**TULP1 (Tubby-related protein 1) in Homo sapiens [O00294]**

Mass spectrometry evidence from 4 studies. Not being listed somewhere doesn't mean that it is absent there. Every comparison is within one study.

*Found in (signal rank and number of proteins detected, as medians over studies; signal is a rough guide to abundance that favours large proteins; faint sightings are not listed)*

- urinary bladder; #970 of 1600 (1 study)
- decidua; #1200 of 1900 (1 study)
- D283 Med cells; #4100 of 9600 (1 study)

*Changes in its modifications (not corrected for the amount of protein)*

- S212 phosphorylation (O00294): human pluripotent stem cells differentiating into cerebral organoids; 4 days vs 0 min of differentiation: 2.2× higher (n=4)
- S212 phosphorylation (O00294): human pluripotent stem cells differentiating into cerebral organoids; 8 days vs 0 min of differentiation: 2.3× higher (n=4)